## CHLRE_05g235550v5, Uncharacterized protein in Chlamydomonas reinhardtii

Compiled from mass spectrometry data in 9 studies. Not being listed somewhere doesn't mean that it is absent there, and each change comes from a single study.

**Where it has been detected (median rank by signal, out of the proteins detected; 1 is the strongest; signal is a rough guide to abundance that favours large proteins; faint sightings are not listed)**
  cultured cells  rank 1900 of 3600 (7 studies, 1100 to 4200)

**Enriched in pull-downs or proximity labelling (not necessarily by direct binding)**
  anti-HA pull-downs from Chlamydomonas reinhardtii cells; HA-tagged uS3 pull-down (chloramphenicol) vs wild-type untagged control pull-down: quantified only in uS3 chloramphenicol (n=3)
  anti-HA pull-downs of plastid ribosomes (uL5c-HA) from Chlamydomonas reinhardtii CC-1690 cells vs anti-HA pull-downs from Chlamydomonas reinhardtii CC-1690 cells without HA-tagged protein; uL5c-HA pull-down vs untagged control, both after 180 min at 40 °C: quantified only in L5-HA 180 min heat (n=3)